Nucleolar protein 6 (nol6), Danio rerio

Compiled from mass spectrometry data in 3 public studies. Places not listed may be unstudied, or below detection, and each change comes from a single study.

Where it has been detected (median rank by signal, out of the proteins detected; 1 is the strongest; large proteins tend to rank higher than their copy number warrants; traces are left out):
  PAC2 cells [rank 1600 of 6400 (1 study)]
  larval trunk [rank 2600 of 5700 (1 study)]
  liver [rank 3000 of 5200 (1 study)]

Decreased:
  zebrafish PAC2 embryonic cell line cultured cells | day 14 (stationary phase) vs day 8 (exponential phase) | 1.7-fold (n=4)
  zebrafish PAC2 embryonic cell line cultured cells | day 28 (late stationary phase) vs day 4 (early exponential phase) | 1.9-fold (n=3)
  zebrafish PAC2 embryonic cell line cultured cells | day 18 (early stationary phase) vs day 7 (mid-exponential phase) | 1.7-fold (n=3)